## acd (Acetate--CoA ligase (ADP-forming)) in Methanococcus maripaludis

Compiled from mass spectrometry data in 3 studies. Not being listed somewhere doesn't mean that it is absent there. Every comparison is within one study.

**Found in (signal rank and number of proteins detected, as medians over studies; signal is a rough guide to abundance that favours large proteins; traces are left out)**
- cultured cells — rank 28 of 730 (3 studies, 17 to 220)
- cultured cells (Methanococcus maripaludis with Desulfovibrio vulgaris) — rank 1100 of 3000 (1 study)

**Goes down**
- syntrophic coculture of Methanococcus maripaludis and Desulfovibrio vulgaris | HR2 coculture sample 300 vs ancestral coculture | 1.8-fold (n=5)